Staphylococcus aureus SAUSA300_2378, Uncharacterized protein

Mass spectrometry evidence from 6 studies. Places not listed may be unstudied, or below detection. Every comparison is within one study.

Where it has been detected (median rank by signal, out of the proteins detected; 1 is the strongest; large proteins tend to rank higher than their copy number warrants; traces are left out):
• cultured cells [rank 750 of 1400 (6 studies, 350 to 1100)]

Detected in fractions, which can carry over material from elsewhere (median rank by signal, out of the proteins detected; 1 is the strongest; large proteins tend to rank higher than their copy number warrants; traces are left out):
• cultured cells, culture medium [rank 390 of 1400 (1 study)]

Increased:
• 6 µM L15 (5 h) vs DMSO — Staphylococcus aureus USA300 Lac (JE2) cells — 6.9-fold (n=4)
• 6 h vs 3 h of growth — cells of Staphylococcus aureus USA300 LAC grown in TSB — 1.8-fold (n=4)
• 16 h vs 3 h of growth — cells of Staphylococcus aureus USA300 LAC grown in TSB — 2.3-fold (n=4)
• 6 h vs 3 h of growth — secreted proteins from Staphylococcus aureus USA300 LAC cultures grown in TSB — 2-fold (n=4)
• 16 h vs 3 h of growth — secreted proteins from Staphylococcus aureus USA300 LAC cultures grown in TSB — 2.9-fold (n=4)
• cefazolin (16 µg/mL) vs untreated — Staphylococcus aureus USA300 JE2 cultures in BHI broth — 3.7-fold (n=3)

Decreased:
• 500 µM 2,2-dipyridyl (6 h) vs untreated — Staphylococcus aureus USA300 LAC wild-type cells grown in TSB — 1.6-fold (n=3)
• growth in milk vs growth on BHI — Staphylococcus aureus JE2 (MRSA) cultures grown on agar — 1.6-fold (n=5)
• growth in milk vs growth on bovine serum — Staphylococcus aureus JE2 (MRSA) cultures grown on agar — 1.5-fold (n=5)